heat shock protein HSP 90-beta isoform X1 (XP_005666120.1) in Sus scrofa

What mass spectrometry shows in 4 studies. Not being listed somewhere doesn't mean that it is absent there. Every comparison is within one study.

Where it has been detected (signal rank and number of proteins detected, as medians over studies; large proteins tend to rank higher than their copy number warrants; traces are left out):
• muscle satellite cells [rank 50 of 2700 (1 study)]
• skeletal muscle (upper arm) [rank 140 of 1600 (1 study)]
• skeletal muscle (thigh) [rank 150 of 1700 (1 study)]
• skeletal muscle [rank 160 of 1800 (2 studies, 82 to 240)]
• maxillary alveolar bone [rank 140 of 430 (1 study)]
• mandibular alveolar bone [rank 140 of 400 (1 study)]
• heart [rank 270 of 1300 (2 studies, 180 to 370)]
• triceps brachii muscle [rank 290 of 950 (1 study)]
• biceps femoris muscle [rank 290 of 910 (1 study)]

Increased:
• DMD exon 52 deletion vs wild type, 4 months old [skeletal muscle of domestic pigs]: 1.5-fold (n=4)

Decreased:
• differentiated vs proliferating, DMD [satellite cells isolated from skeletal muscle of 3-day-old pigs and expanded in culture]: 1.6-fold (n=4)